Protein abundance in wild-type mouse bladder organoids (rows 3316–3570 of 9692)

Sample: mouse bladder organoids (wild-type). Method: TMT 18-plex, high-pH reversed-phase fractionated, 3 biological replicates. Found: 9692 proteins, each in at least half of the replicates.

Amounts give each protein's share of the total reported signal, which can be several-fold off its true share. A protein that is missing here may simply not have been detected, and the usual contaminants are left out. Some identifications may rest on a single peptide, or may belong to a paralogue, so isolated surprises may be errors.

rank,gene name,protein name,share (ppm)
3316,Pikfyve,1-phosphatidylinositol-3-phosphate 5-kinase,48
3317,Alkbh5,RNA demethylase ALKBH5,48
3318,Mbd3,Methyl-CpG-binding domain protein 3,48
3319,Cabin1,Calcineurin-binding protein 1,48
3320,Nom1,Nucleolar MIF4G domain-containing protein 1,48
3321,Stxbp5,Syntaxin-binding protein 5,48
3322,Nudcd3,NudC domain-containing protein 3,48
3323,Dhodh,"Dihydroorotate dehydrogenase (quinone), mitochondrial",48
3324,Rpl39,Large ribosomal subunit protein eL39,48
3325,Pip4k2b,Phosphatidylinositol 5-phosphate 4-kinase type-2 beta,48
3326,Stx6,Syntaxin-6,48
3327,Kdm2a,Lysine-specific demethylase 2A,48
3328,Prcp,Lysosomal Pro-X carboxypeptidase,48
3329,Eno3,Beta-enolase,48
3330,Hnrnpdl,Heterogeneous nuclear ribonucleoprotein D-like,48
3331,Commd10,COMM domain-containing protein 10,48
3332,Tbc1d9b,TBC1 domain family member 9B,48
3333,Asf1a,Histone chaperone ASF1A,48
3334,Rrs1,Ribosome biogenesis regulatory protein homolog,48
3335,Kif20a,Kinesin-like protein KIF20A,48
3336,Zc3h7b,Zinc finger CCCH type-containing 7B,48
3337,Knop1,Lysine-rich nucleolar protein 1,48
3338,Nle1,Notchless protein homolog 1,48
3339,Ccdc90b,"Coiled-coil domain-containing protein 90B, mitochondrial",48
3340,Tbc1d2b,TBC1 domain family member 2B,48
3341,Gys1,"Glycogen [starch] synthase, muscle",48
3342,Ankrd11,Ankyrin repeat domain-containing protein 11,48
3343,Rpia,Ribose-5-phosphate isomerase,48
3344,Cwc27,Spliceosome-associated protein CWC27 homolog,48
3345,Dynlrb1,Dynein light chain roadblock,48
3346,Anks1a,Ankyrin repeat and SAM domain-containing protein 1A,48
3347,Atp7a,Copper-transporting ATPase 1,48
3348,Sfxn3,Sideroflexin-3,48
3349,Slc1a5,Amino acid transporter,48
3350,Nosip,Nitric oxide synthase-interacting protein,48
3351,Capn7,Calpain-7,48
3352,Itpr1,"Inositol 1,4,5-trisphosphate-gated calcium channel ITPR1",47
3353,Pcyox1l,Prenylcysteine oxidase 1-like,47
3354,Arl6,ADP-ribosylation factor-like protein 6,47
3355,Rab8b,Ras-related protein Rab-8B,47
3356,Mrps10,Small ribosomal subunit protein uS10m,47
3357,Tcirg1,V-type proton ATPase subunit a,47
3358,Cd47,Integrin-associated protein,47
3359,Rbl1,Retinoblastoma-like protein 1,47
3360,Pole,DNA polymerase epsilon catalytic subunit A,47
3361,Emp2,Epithelial membrane protein 2,47
3362,Sipa1l2,Signal-induced proliferation-associated 1-like protein 2,47
3363,Gtf2b,Transcription initiation factor IIB,47
3364,Ech1,"Delta(3,5)-Delta(2,4)-dienoyl-CoA isomerase, mitochondrial",47
3365,Nmd3,60S ribosomal export protein NMD3,47
3366,Smap1,Stromal membrane-associated protein 1,47
3367,Prune1,Exopolyphosphatase PRUNE1,47
3368,Rngtt,mRNA-capping enzyme,47
3369,Pum2,Pumilio homolog 2,47
3370,Kpna1,Importin subunit alpha-5,47
3371,Wdr6,tRNA (34-2'-O)-methyltransferase regulator WDR6,47
3372,Ncs1,Neuronal calcium sensor 1,47
3373,Ndufaf2,NADH dehydrogenase [ubiquinone] 1 alpha subcomplex assembly factor 2,47
3374,Engase,Cytosolic endo-beta-N-acetylglucosaminidase,47
3375,Pold2,DNA polymerase delta subunit 2,47
3376,Tasor,Protein TASOR,47
3377,Rmdn3,Regulator of microtubule dynamics protein 3,47
3378,Lars2,"Probable leucine--tRNA ligase, mitochondrial",47
3379,Lsr,Lipolysis-stimulated lipoprotein receptor,47
3380,Vim,Vimentin,47
3381,Rac1,Ras-related C3 botulinum toxin substrate 1,47
3382,Unc119b,Protein unc-119 homolog B,47
3383,Rab3d,Ras-related protein Rab-3D,47
3384,Nup43,Nucleoporin Nup43,47
3385,Rdh14,Retinol dehydrogenase 14,47
3386,C1galt1,Glycoprotein-N-acetylgalactosamine 3-beta-galactosyltransferase 1,47
3387,Mthfd2,"Bifunctional methylenetetrahydrofolate dehydrogenase/cyclohydrolase, mitochondrial",47
3388,Srpk2,SRSF protein kinase 2,47
3389,Ercc3,General transcription and DNA repair factor IIH helicase/translocase subunit XPB,47
3390,Mecom,Histone-lysine N-methyltransferase MECOM,47
3391,Bltp3b,Bridge-like lipid transfer protein family member 3B,47
3392,Erh,Enhancer of rudimentary homolog,47
3393,Arvcf,Splicing regulator ARVCF,47
3394,Fdxr,"NADPH:adrenodoxin oxidoreductase, mitochondrial",47
3395,Tst,Thiosulfate sulfurtransferase,47
3396,Ubqln4,Ubiquilin-4,47
3397,Taf6,Transcription initiation factor TFIID subunit 6,47
3398,Acox3,Peroxisomal acyl-coenzyme A oxidase 3,47
3399,Uevld,Ubiquitin-conjugating enzyme E2 variant 3,46
3400,Nsd2,Histone-lysine N-methyltransferase NSD2,46
3401,Arhgef11,Rho guanine nucleotide exchange factor (GEF) 11,46
3402,Rbbp4,Histone-binding protein RBBP4,46
3403,Prpf39,Pre-mRNA-processing factor 39,46
3404,Tdrd1,Tudor domain-containing protein 1,46
3405,Ddx10,Probable ATP-dependent RNA helicase DDX10,46
3406,Rfc2,Replication factor C subunit 2,46
3407,Ahdc1,Transcription factor Gibbin,46
3408,Rbm47,RNA-binding protein 47,46
3409,Rp2,Protein XRP2,46
3410,Trappc5,Trafficking protein particle complex subunit 5,46
3411,Tamm41,"Phosphatidate cytidylyltransferase, mitochondrial",46
3412,Agap3,"Arf-GAP with GTPase, ANK repeat and PH domain-containing protein 3",46
3413,Ctif,CBP80/20-dependent translation initiation factor,46
3414,Upf3b,UPF3 regulator of nonsense transcripts homolog B (yeast),46
3415,Arfip2,Arfaptin-2,46
3416,Nit1,Deaminated glutathione amidase,46
3417,Rrp9,U3 small nucleolar RNA-interacting protein 2,46
3418,Ints11,Cleavage and polyadenylation-specific factor 3-like protein,46
3419,Blnk,B-cell linker protein,46
3420,Eif2ak4,eIF-2-alpha kinase GCN2,46
3421,Osgep,Probable tRNA N6-adenosine threonylcarbamoyltransferase,46
3422,Fut8,"Alpha-(1,6)-fucosyltransferase",46
3423,Tax1bp3,Tax1-binding protein 3,46
3424,Ttc38,Tetratricopeptide repeat protein 38,46
3425,Rint1,RAD50-interacting protein 1,46
3426,Csnk1d,Casein kinase I isoform delta,46
3427,Zdhhc13,Palmitoyltransferase ZDHHC13,46
3428,Znf219,Zinc finger protein 219,46
3429,Ttc3,E3 ubiquitin-protein ligase TTC3,46
3430,Ccdc91,Coiled-coil domain-containing protein 91,46
3431,Nme7,Nucleoside diphosphate kinase homolog 7,46
3432,Wbp2,WW domain-binding protein 2,46
3433,Med24,Mediator of RNA polymerase II transcription subunit 24,46
3434,Fam3b,Protein FAM3B,46
3435,Csnk2b,Casein kinase II subunit beta,46
3436,Armc8,Armadillo repeat-containing protein 8,46
3437,Sdf2,Stromal cell-derived factor 2,46
3438,Eci2,Enoyl-CoA delta isomerase 2,46
3439,Adissp,Adipose-secreted signaling protein,46
3440,Man2b2,Epididymis-specific alpha-mannosidase,46
3441,Slc6a6,Sodium- and chloride-dependent taurine transporter,46
3442,Fkbp5,Peptidyl-prolyl cis-trans isomerase FKBP5,46
3443,Tmem30a,Cell cycle control protein 50A,46
3444,Paxbp1,PAX3- and PAX7-binding protein 1,46
3445,Ubn2,Ubinuclein-2,46
3446,Cldn4,Claudin-4,46
3447,Caskin2,Caskin-2,46
3448,Rab35,Ras-related protein Rab-35,46
3449,C3,Complement C3,46
3450,Dgkz,Diacylglycerol kinase,45
3451,Wfs1,Wolframin,45
3452,Pgs1,"CDP-diacylglycerol--glycerol-3-phosphate 3-phosphatidyltransferase, mitochondrial",45
3453,Ptgr2,Prostaglandin reductase 2,45
3454,Rrp15,RRP15-like protein,45
3455,Esrp2,Epithelial splicing regulatory protein 2,45
3456,Zfc3h1,"Zinc finger, C3H1-type-containing",45
3457,Tmx2,Thioredoxin-related transmembrane protein 2,45
3458,Mycbp,c-Myc-binding protein,45
3459,Emc3,ER membrane protein complex subunit 3,45
3460,Kmt2a,Histone-lysine N-methyltransferase 2A,45
3461,Commd6,COMM domain-containing protein 6,45
3462,Atp5mk,"ATP synthase F(0) complex subunit k, mitochondrial",45
3463,Parl,"Presenilins-associated rhomboid-like protein, mitochondrial",45
3464,Ptprk,Protein-tyrosine-phosphatase,45
3465,Gng5,Guanine nucleotide-binding protein G(I)/G(S)/G(O) subunit gamma-5,45
3466,Kif23,Kinesin-like protein KIF23,45
3467,Alg9,"Alpha-1,2-mannosyltransferase ALG9",45
3468,Nol8,Nucleolar protein 8,45
3469,Ano10,Anoctamin-10,45
3470,Polr1c,DNA-directed RNA polymerases I and III subunit RPAC1,45
3471,Abracl,ABRA C-terminal-like protein,45
3472,Rmdn1,Regulator of microtubule dynamics protein 1,45
3473,Rdh13,Retinol dehydrogenase 13,45
3474,Fer,Tyrosine-protein kinase Fer,45
3475,Armc10,Armadillo repeat-containing protein 10,45
3476,Maged1,Melanoma-associated antigen D1,45
3477,Rxra,Retinoic acid receptor RXR-alpha,45
3478,Rbm34,RNA-binding protein 34,45
3479,Zfp780b,Zinc finger protein 780B,45
3480,Dnase2a,Deoxyribonuclease II,45
3481,Ccnt1,Cyclin-T1,45
3482,Chuk,I-kappa-B kinase,45
3483,Plek2,Pleckstrin-2,45
3484,Rer1,Protein RER1,45
3485,Cers2,Ceramide synthase 2,45
3486,Nedd1,Protein NEDD1,45
3487,Vps33a,Vacuolar protein sorting-associated protein 33A,45
3488,Ccdc50,Coiled-coil domain-containing protein 50,45
3489,Fxn,"Frataxin, mitochondrial",45
3490,Fgd6,"FYVE, RhoGEF and PH domain-containing protein 6",45
3491,Dip2a,Disco-interacting protein 2 homolog A,45
3492,Capn15,Calpain-15,45
3493,Zfyve16,Zinc finger FYVE domain-containing protein 16,45
3494,Gcdh,"Glutaryl-CoA dehydrogenase, mitochondrial",45
3495,Wdr81,WD repeat-containing protein 81,45
3496,Tspan8,Tetraspanin-8,45
3497,Atp1b1,Sodium/potassium-transporting ATPase subunit beta-1,45
3498,Zc3h14,Zinc finger CCCH domain-containing protein 14,45
3499,Tmem63b,Mechanosensitive cation channel TMEM63B,45
3500,Taco1,Translational activator of cytochrome c oxidase 1,45
3501,Prkar1b,cAMP-dependent protein kinase type I-beta regulatory subunit,45
3502,Mrps33,Small ribosomal subunit protein mS33,45
3503,Phf5a,PHD finger-like domain-containing protein 5A,45
3504,Fundc2,FUN14 domain-containing protein 2,44
3505,Ankzf1,tRNA endonuclease ANKZF1,44
3506,Mtch2,Mitochondrial carrier homolog 2,44
3507,Reep4,Receptor expression-enhancing protein 4,44
3508,Tcf25,Ribosome quality control complex subunit TCF25,44
3509,Kin,DNA/RNA-binding protein KIN17,44
3510,Gda,Guanine deaminase,44
3511,Bccip,BRCA2 and CDKN1A-interacting protein,44
3512,Mrps34,Small ribosomal subunit protein mS34,44
3513,Ntan1,Protein N-terminal asparagine amidohydrolase,44
3514,Cdk17,Cyclin-dependent kinase 17,44
3515,Phf2,Lysine-specific demethylase PHF2,44
3516,Mrpl58,Large ribosomal subunit protein mL62,44
3517,Rbpj,Recombining-binding protein suppressor of hairless,44
3518,Fah,Fumarylacetoacetase,44
3519,Vipas39,Spermatogenesis-defective protein 39 homolog,44
3520,Ipo8,Importin-8,44
3521,Nop9,Nucleolar protein 9,44
3522,Dhx57,Putative ATP-dependent RNA helicase DHX57,44
3523,Smarcb1,SWI/SNF-related matrix-associated actin-dependent regulator of chromatin subfamily B member 1,44
3524,Pi4kb,Phosphatidylinositol 4-kinase beta,44
3525,Rnf2,E3 ubiquitin-protein ligase RING2,44
3526,Khdc4,KH homology domain-containing protein 4,44
3527,Cant1,Soluble calcium-activated nucleotidase 1,44
3528,Srp9,Signal recognition particle 9 kDa protein,44
3529,Ints5,Integrator complex subunit 5,44
3530,Sts,Steryl-sulfatase,44
3531,Rwdd4,RWD domain-containing protein 4,44
3532,Abhd6,Monoacylglycerol lipase ABHD6,44
3533,Suox,"Sulfite oxidase, mitochondrial",44
3534,Tmed4,Transmembrane emp24 domain-containing protein 4,44
3535,Vill,Villin-like protein,44
3536,Eif4a2,Eukaryotic initiation factor 4A-II,44
3537,Efnb1,Ephrin-B1,44
3538,Tnfaip2,Tumor necrosis factor alpha-induced protein 2,44
3539,Mob2,MOB kinase activator 2,44
3540,Atp9a,Phospholipid-transporting ATPase,44
3541,Plod1,"Procollagen-lysine,2-oxoglutarate 5-dioxygenase 1",44
3542,Mvk,Mevalonate kinase,44
3543,Setdb1,Histone-lysine N-methyltransferase SETDB1,43
3544,Cryzl1,Quinone oxidoreductase-like protein 1,43
3545,Atrn,Attractin,43
3546,Smcr8,Guanine nucleotide exchange protein SMCR8,43
3547,Mocs1,Molybdenum cofactor biosynthesis protein 1,43
3548,Gadd45gip1,Large ribosomal subunit protein mL64,43
3549,Tdp1,Tyrosyl-DNA phosphodiesterase 1,43
3550,Toe1,Target of EGR1 protein 1,43
3551,Mphosph10,U3 small nucleolar ribonucleoprotein protein MPP10,43
3552,Lrch1,Leucine-rich repeat and calponin homology domain-containing protein 1,43
3553,Chdh,"Choline dehydrogenase, mitochondrial",43
3554,Tacstd2,Tumor-associated calcium signal transducer 2,43
3555,Hip1,Huntingtin-interacting protein 1,43
3556,Zhx2,Zinc fingers and homeoboxes protein 2,43
3557,Polr2h,"DNA-directed RNA polymerases I, II, and III subunit RPABC3",43
3558,Tmem109,Voltage-gated monoatomic cation channel TMEM109,43
3559,Zc2hc1a,Zinc finger C2HC domain-containing protein 1A,43
3560,Rhbdf2,Inactive rhomboid protein 2,43
3561,Abhd11,sn-1-specific diacylglycerol lipase ABHD11,43
3562,Rbm7,RNA-binding protein 7,43
3563,Nudcd2,NudC domain-containing protein 2,43
3564,Mrps7,Small ribosomal subunit protein uS7m,43
3565,Parp9,Protein mono-ADP-ribosyltransferase PARP9,43
3566,Ppp2r3a,3222402P14Rik protein,43
3567,Phf21a,PHD finger protein 21A,43
3568,Ppp1cb,Serine/threonine-protein phosphatase PP1-beta catalytic subunit,43
3569,Cnpy2,Protein canopy homolog 2,43
3570,Gsdmc3,Gasdermin-C3,43